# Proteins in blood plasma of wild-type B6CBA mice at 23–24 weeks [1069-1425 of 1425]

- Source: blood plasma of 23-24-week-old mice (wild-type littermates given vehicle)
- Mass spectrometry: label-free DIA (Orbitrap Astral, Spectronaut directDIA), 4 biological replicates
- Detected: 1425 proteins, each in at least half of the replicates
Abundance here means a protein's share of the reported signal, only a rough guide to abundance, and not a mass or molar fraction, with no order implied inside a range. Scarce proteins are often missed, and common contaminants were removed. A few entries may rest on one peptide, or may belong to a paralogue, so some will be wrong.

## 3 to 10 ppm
Symbol,Description
Ache,Acetylcholinesterase
Adgrg6,Adhesion G-protein coupled receptor G6
Aldh7a1,Alpha-aminoadipic semialdehyde dehydrogenase
Aspn,Asporin
B3GNT2,"N-acetyllactosaminide beta-1,3-N-acetylglucosaminyltransferase 2"
Bhmt,Betaine--homocysteine S-methyltransferase 1
Bsg,Basigin
Cd109,CD109 antigen
Cd84,SLAM family member 5
Cgref1,Cell growth regulator with EF hand domain protein 1
Chl1,Neural cell adhesion molecule L1-like protein
Clic1,Chloride intracellular channel protein 1
Cltc,Clathrin heavy chain 1
Cs,"Citrate synthase, mitochondrial"
Ctrl,Chymopasin
Czib,CXXC motif containing zinc binding protein
Dusp3,Dual specificity protein phosphatase 3
Enpp1,Ectonucleotide pyrophosphatase/phosphodiesterase family member 1
Erp44,Endoplasmic reticulum resident protein 44
Glod4,Glyoxalase domain-containing protein 4
Glrx3,Glutaredoxin-3
Gltp,Glycolipid transfer protein
Gpr107,Protein GPR107
Gpt,Alanine aminotransferase 1
Gpx2,Glutathione peroxidase 2
Gpx4,Phospholipid hydroperoxide glutathione peroxidase GPX4
Gss,Glutathione synthetase
Hyi,Putative hydroxypyruvate isomerase
Idi1,Isopentenyl-diphosphate Delta-isomerase 1
Ighv5-12,Immunoglobulin heavy variable 5-12
Impa1,Inositol-1-monophosphatase
Itgb3,Integrin beta-3
Jup,Junction plakoglobin
Man2a2,Alpha-mannosidase 2x
Mylk,"Myosin light chain kinase, smooth muscle"
Nit1,Deaminated glutathione amidase
Notch1,Neurogenic locus notch homolog protein 1
Orm3,Alpha-1-acid glycoprotein 3
Osmr,Oncostatin-M-specific receptor subunit beta
Otc,"Ornithine transcarbamylase, mitochondrial"
Pithd1,PITH (C-terminal proteasome-interacting domain of thioredoxin-like) domain containing 1
Pla1a,Phospholipase A1 member A
Prcp,Lysosomal Pro-X carboxypeptidase
Prss3b,trypsin
Ptk7,Inactive tyrosine-protein kinase 7
Qpct,Glutaminyl-peptide cyclotransferase
Rad23a,UV excision repair protein RAD23 homolog A
Rnaset2a/Rnaset2b,Ribonuclease T2-A
Robo1,Roundabout homolog 1
Sec14l2,SEC14-like protein 2
Serpina3b,Serine protease inhibitor A3B
Tgfb1,Transforming growth factor beta-1 proprotein
Tgm2,Protein-glutamine gamma-glutamyltransferase 2
Thrsp,Thyroid hormone-inducible hepatic protein
Tubb2a,Tubulin beta-2A chain
Txnrd2,"Thioredoxin reductase 2, mitochondrial"
Uchl4/Uchl3,Ubiquitin carboxyl-terminal hydrolase isozyme L4
Usp14,Ubiquitin carboxyl-terminal hydrolase 14

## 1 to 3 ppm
Gene,Name
Aars1,"Alanine--tRNA ligase, cytoplasmic"
Acaa2,"3-ketoacyl-CoA thiolase, mitochondrial"
Acyp1,Acylphosphatase-1
Acyp2,Acylphosphatase-2
Ada,Adenosine deaminase
Adamts1,A disintegrin and metalloproteinase with thrombospondin motifs 1
Adgrl4,Adhesion G protein-coupled receptor L4
Akr1b8,Aldose reductase-related protein 2
Alcam,CD166 antigen
Aldh1a7,"Aldehyde dehydrogenase, cytosolic 1"
Aldh1l1,Cytosolic 10-formyltetrahydrofolate dehydrogenase
Aldh2,"Aldehyde dehydrogenase, mitochondrial"
Arf5,ADP-ribosylation factor 5
Ass1,Argininosuccinate synthase
Atp5f1b,"ATP synthase F(1) complex catalytic subunit beta, mitochondrial"
Atp6v1a,V-type proton ATPase catalytic subunit A
Atp6v1e1,V-type proton ATPase subunit E 1
Avp,Vasopressin-neurophysin 2-copeptin
Banf1,Barrier-to-autointegration factor
C1rb,Complement C1r-B subcomponent
Cacna2d1,Voltage-dependent calcium channel subunit alpha-2/delta-1
Capn2,Calpain-2 catalytic subunit
Casp3,Caspase-3
Cbr3,Carbonyl reductase [NADPH] 3
Ccdc180,Coiled-coil domain containing 180
Cct2,T-complex protein 1 subunit beta
Cct6a,T-complex protein 1 subunit zeta
Cd48,CD48 antigen
Cdh6,Cadherin-6
Cdin1,CDAN1-interacting nuclease 1
Ces1e,Carboxylesterase 1E
Clic4,Chloride intracellular channel protein 4
Col6a2,"Collagen, type VI, alpha 2"
Comt,Catechol O-methyltransferase
Cops2,COP9 signalosome complex subunit 2
Cops5,COP9 signalosome complex subunit 5
Cpd,Carboxypeptidase D
Cpne1,Copine-1
Crip2,Cysteine-rich protein 2
Crisp1,Cysteine-rich secretory protein 1
Cryab,Alpha-crystallin B chain
Csad,Cysteine sulfinic acid decarboxylase
Dars1,"Aspartate--tRNA ligase, cytoplasmic"
Ddah2,Putative hydrolase DDAH2
Dhdh,"Trans-1,2-dihydrobenzene-1,2-diol dehydrogenase"
Dpysl3,Dihydropyrimidinase-related protein 3
Dynll1/Dynll2,"Dynein light chain 1, cytoplasmic"
Eci1,"Enoyl-CoA delta isomerase 1, mitochondrial"
Eef1g,Elongation factor 1-gamma
Efemp2,EGF-containing fibulin-like extracellular matrix protein 2
Eif2s3x,"Eukaryotic translation initiation factor 2 subunit 3, X-linked"
Eif4a1,Eukaryotic initiation factor 4A-I
Eif4b,Eukaryotic translation initiation factor 4B
Epha4,Ephrin type-A receptor 4
Etfa,"Electron transfer flavoprotein subunit alpha, mitochondrial"
Etfb,Electron transfer flavoprotein subunit beta
Ezr,Ezrin
F11,Coagulation factor XI
Fbn1,Fibrillin-1
Fbp1,"Fructose-1,6-bisphosphatase 1"
Fermt3,Fermitin family homolog 3
Frmpd4,FERM and PDZ domain-containing protein 4
Fxyd2,Sodium/potassium-transporting ATPase subunit gamma
Gart,Trifunctional purine biosynthetic protein adenosine-3
Gcnt2,Glucosaminyl (N-acetyl) transferase 2 (I blood group)
Gdi1,Rab GDP dissociation inhibitor alpha
Glud1,"Glutamate dehydrogenase 1, mitochondrial"
Gm14744,Predicted gene 14744
Gna12/Gna13,Guanine nucleotide-binding protein subunit alpha-12
Gnmt,Glycine N-methyltransferase
Gstt2,Glutathione S-transferase theta-2
H2-Ab1,"H-2 class II histocompatibility antigen, A-K beta chain"
H2bc7/H2bc14/H2bc3/…,Histone H2B type 1-F/J/L
Hagh,"Hydroxyacylglutathione hydrolase, mitochondrial"
Hebp1,Heme-binding protein 1
Hgd,"Homogentisate 1,2-dioxygenase"
Hnrnpa1,Heterogeneous nuclear ribonucleoprotein A1
Hnrnpa3,Heterogeneous nuclear ribonucleoprotein A3
Hpd,4-hydroxyphenylpyruvate dioxygenase
Hspa13,Heat shock 70 kDa protein 13
Hspb6,Heat shock protein beta-6
Idh2,"Isocitrate dehydrogenase [NADP], mitochondrial"
Idh3a,"Isocitrate dehydrogenase [NAD] subunit alpha, mitochondrial"
Igfbp1,Insulin-like growth factor-binding protein 1
Ighv1-34,Immunoglobulin heavy variable 1-34
Ighv1-52,Immunoglobulin heavy variable 1-52
Ighv1-76,Immunoglobulin heavy variable 1-76
Ighv1-80,Immunoglobulin heavy variable 1-80
Ighv1-84,Immunoglobulin heavy variable 1-84
Ighv2-5,Immunoglobulin heavy variable 2-5
Ighv2-6,Immunoglobulin heavy variable 2-6
Isoc1,Isochorismatase domain-containing protein 1
Itgam,Integrin alpha-M
Itm2b,Integral membrane protein 2B
Itpa,Inosine triphosphate pyrophosphatase
Kctd12,BTB/POZ domain-containing protein KCTD12
Kel,Kell blood group glycoprotein homolog
Kit,Mast/stem cell growth factor receptor Kit
Lama2,Laminin subunit alpha-2
Lamc1,Laminin subunit gamma-1
Ldlr,Low-density lipoprotein receptor
Lipe,Hormone-sensitive lipase
Lrrn1,Leucine-rich repeat neuronal protein 1
Ly6d,Lymphocyte antigen 6D
Ly6g6c,Lymphocyte antigen 6 complex locus protein G6c
Ly86,Lymphocyte antigen 86
Macrod1,ADP-ribose glycohydrolase MACROD1
Mat1a,S-adenosylmethionine synthase isoform type-1
Megf9,Multiple epidermal growth factor-like domains protein 9
Mgat5,"Alpha-1,6-mannosylglycoprotein 6-beta-N-acetylglucosaminyltransferase A"
Mgp,Matrix Gla protein
Mmp8,Neutrophil collagenase
Mmrn2,Multimerin-2
Mpp1,55 kDa erythrocyte membrane protein
Mri1,Methylthioribose-1-phosphate isomerase
Msra,Mitochondrial peptide methionine sulfoxide reductase
Mustn1,Musculoskeletal embryonic nuclear protein 1
Myl12b,Myosin regulatory light chain 12B
Myom2,Myomesin 2
Nampt,Nicotinamide phosphoribosyltransferase
Nap1l1,Nucleosome assembly protein 1-like 1
Nap1l4,Nucleosome assembly protein 1-like 4
Nars1,"Asparagine--tRNA ligase, cytoplasmic"
Nat2,Arylamine N-acetyltransferase 2
Ndst1,Bifunctional heparan sulfate N-deacetylase/N-sulfotransferase 1
Nid2,Nidogen-2
Nit2,Omega-amidase NIT2
Notch3,Neurogenic locus notch homolog protein 3
Npepps,Puromycin-sensitive aminopeptidase
Nsf,Vesicle-fusing ATPase
Nsfl1c,NSFL1 cofactor p47
Nt5c3a,Cytosolic 5'-nucleotidase 3A
Obsl1,Obscurin-like protein 1
Oit3,Oncoprotein-induced transcript 3 protein
P06329,Ig heavy chain V region AC38 15.3
Papln,Papilin
Pcbp1,Poly(rC)-binding protein 1
Pcmt1,Protein-L-isoaspartate(D-aspartate) O-methyltransferase
Pdcd5,Programmed cell death protein 5
Pdgfrb,Platelet-derived growth factor receptor beta
Pdlim1,PDZ and LIM domain protein 1
Pfas,Phosphoribosylformylglycinamidine synthase
Pgm2,Phosphopentomutase
Pklr,Pyruvate kinase
Pla2g15,Lysosomal phospholipase A and acyltransferase
Pld4,5'-3' exonuclease PLD4
Pls1,Plastin-1
Pls3,Plastin-3
Plxnd1,Plexin-D1
Pnpo,Pyridoxine-5'-phosphate oxidase
Ppm1b,Protein phosphatase 1B
Ppp6r3,Serine/threonine-protein phosphatase 6 regulatory subunit 3
Prap1,Proline-rich acidic protein 1
Prkar2a/Prkar2b,cAMP-dependent protein kinase type II-alpha regulatory subunit
Prps1,Ribose-phosphate pyrophosphokinase 1
Psat1,Phosphoserine aminotransferase
Psmc2,26S proteasome regulatory subunit 7
Psmc3,26S proteasome regulatory subunit 6A
Psmc4,26S proteasome regulatory subunit 6B
Psmc5,26S proteasome regulatory subunit 8
Psmc6,26S proteasome regulatory subunit 10B
Psmd11,26S proteasome non-ATPase regulatory subunit 11
Psmd2,26S proteasome non-ATPase regulatory subunit 2
Psmd5,26S proteasome non-ATPase regulatory subunit 5
Psmd9,26S proteasome non-ATPase regulatory subunit 9
Ptma,Prothymosin alpha
Rab10,Ras-related protein Rab-10
Rab5c,Ras-related protein Rab-5C
Rab7a,Ras-related protein Rab-7a
Reg3g,Regenerating islet-derived protein 3-gamma
Rem2,GTP-binding protein REM 2
Ren2/Ren1,Renin-2
Ret,Proto-oncogene tyrosine-protein kinase receptor Ret
Rhog,Rho-related GTP-binding protein RhoG
Rida,2-iminobutanoate/2-iminopropanoate deaminase
Rnase1,Ribonuclease pancreatic
Rplp2,Large ribosomal subunit protein P2
Rsu1,Ras suppressor protein 1
S100a13,Protein S100-A13
Serpina3i,"Serine (or cysteine) peptidase inhibitor, clade A, member 3I"
Serpinb2,"Plasminogen activator inhibitor 2, macrophage"
Serpine2,Glia-derived nexin
Sh3bgrl,Adapter Sh3bgrl
Smpd1,Sphingomyelin phosphodiesterase
Sncg,Gamma-synuclein
Sned1,"Sushi, nidogen and EGF-like domain-containing protein 1"
Stoml3,Stomatin-like protein 3
Tbca,Tubulin-specific chaperone A
Tfr2,Transferrin receptor protein 2
Thop1,Thimet oligopeptidase
Tie1,Tyrosine-protein kinase receptor Tie-1
Timp3,Metalloproteinase inhibitor 3
Tpm4,Tropomyosin alpha-4 chain
Tsn,Translin
Ttll12,Tubulin--tyrosine ligase-like protein 12
Ubac1,Ubiquitin-associated domain-containing protein 1
Ube2i,SUMO-conjugating enzyme UBC9
Ube2o,(E3-independent) E2 ubiquitin-conjugating enzyme UBE2O
Ubqln1,Ubiquilin-1
Ufc1,Ubiquitin-fold modifier-conjugating enzyme 1
Ugdh,UDP-glucose 6-dehydrogenase
Ugp2,UTP--glucose-1-phosphate uridylyltransferase
Uroc1,Urocanate hydratase
Usp15,Ubiquitin carboxyl-terminal hydrolase 15
Wars1,"Tryptophan--tRNA ligase, cytoplasmic"
Ywhah,14-3-3 protein eta
Ywhaq,14-3-3 protein theta
Zyx,Zyxin

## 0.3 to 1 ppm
Symbol,Protein name
Agxt2,"Alanine--glyoxylate aminotransferase 2, mitochondrial"
Anxa6,Annexin A6
Arpc4,Actin-related protein 2/3 complex subunit 4
Bola2,BolA-like protein 2
Canx,Calnexin
Cast,Calpastatin
Cct3,T-complex protein 1 subunit gamma
Cct4,T-complex protein 1 subunit delta
Cd300ld3,CMRF35-like molecule 3
Chgb,Secretogranin-1
Clec14a,C-type lectin domain family 14 member A
Col5a2,Collagen alpha-2(V) chain
Cpe,Carboxypeptidase E
Cps1,"Carbamoyl-phosphate synthase [ammonia], mitochondrial"
Crkl,Crk-like protein
Csrp3,Cysteine and glycine-rich protein 3
Ddi2,Protein DDI1 homolog 2
Dpp3,Dipeptidyl peptidase 3
Dpys,Dihydropyrimidinase
Ece1,Endothelin-converting enzyme 1
Eef1d,Elongation factor 1-delta
Ehd4,EH domain-containing protein 4
Esam,Endothelial cell-selective adhesion molecule
Fabp1,"Fatty acid-binding protein, liver"
Fbln2,Fibulin-2
Fcgr2/Fcgr3,Low affinity immunoglobulin gamma Fc region receptor II
Glul,Glutamine synthetase
Gm5431,Predicted gene 5431
Gnpda1,Glucosamine-6-phosphate deaminase 1
Guca2a,Guanylin
Hacl1,2-hydroxyacyl-CoA lyase 1
Hal,Histidine ammonia-lyase
Hspd1,"60 kDa heat shock protein, mitochondrial"
Hsph1,Heat shock protein 105 kDa
Htra1,Serine protease HTRA1
Ighd,Ig delta chain C region secreted form
Ighv1-54,Immunoglobulin heavy variable V1-54
Ighv1-61,Ig heavy chain V region 3
Ipo5,Importin-5
Itga2b,Integrin alpha-IIb
Lasp1,LIM and SH3 domain protein 1
Lgals7,Galectin-7
Ltbp1,Latent-transforming growth factor beta-binding protein 1
Memo1,Protein MEMO1
Myl9,Myosin regulatory light polypeptide 9
Olfml1,Olfactomedin-like 1
Pafah1b1,Platelet-activating factor acetylhydrolase IB subunit beta
Parva/Parvb,Alpha-parvin
Pcdh1,Protocadherin 1
Pfkl,"ATP-dependent 6-phosphofructokinase, liver type"
Pgm5,Phosphoglucomutase-like protein 5
Plek,Pleckstrin
Ppil1,Peptidyl-prolyl cis-trans isomerase-like 1
Ppt1,Palmitoyl-protein thioesterase 1
Prpsap2,Phosphoribosyl pyrophosphate synthase-associated protein 2
Psmd3,26S proteasome non-ATPase regulatory subunit 3
Psmd6,26S proteasome non-ATPase regulatory subunit 6
Psmd8,26S proteasome non-ATPase regulatory subunit 8
Robo4,Roundabout homolog 4
Rpia,Ribose-5-phosphate isomerase
Sars1,"Serine--tRNA ligase, cytoplasmic"
Snx2,Sorting nexin-2
Thoc6,THO complex subunit 6 homolog
Tiprl,TIP41-like protein
Tkfc,Triokinase/FMN cyclase
Tm2d3,TM2 domain-containing protein 3
Tnfrsf21,Tumor necrosis factor receptor superfamily member 21
Tns1,Tensin-1
Tpp2,Tripeptidyl-peptidase 2
Tyrp1,"5,6-dihydroxyindole-2-carboxylic acid oxidase"
Ube2v1,Ubiquitin-conjugating enzyme E2 variant 1
Xylt2,Xylosyltransferase 2

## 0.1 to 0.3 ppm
Gene,Description
Ahsp,Alpha-hemoglobin-stabilizing protein
Bin2,Bridging integrator 2
Camk1d/Camk1,Calcium/calmodulin-dependent protein kinase type 1D
Isyna1,Inositol-3-phosphate synthase 1
Ivd,"Isovaleryl-CoA dehydrogenase, mitochondrial"
Lypd3,Ly6/PLAUR domain-containing protein 3
Naca,"Nascent polypeptide-associated complex subunit alpha, muscle-specific form"
Ngp,Neutrophilic granule protein
Pfn2,Profilin-2
Prkcsh,Glucosidase 2 subunit beta
Rpsa,Small ribosomal subunit protein uS2
S100a1,S100 calcium binding protein A1
Stom,Stomatin
Vbp1,Prefoldin subunit 3

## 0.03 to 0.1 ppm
Gene name,Description
Pacsin2,Protein kinase C and casein kinase substrate in neurons protein 2
Ptrhd1,Putative peptidyl-tRNA hydrolase PTRHD1
Sec23a,Protein transport protein Sec23A
Sephs2,"Selenide, water dikinase 2"

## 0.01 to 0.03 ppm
Symbol,Description
H1-2/H1-4/H1-3,Histone H1.2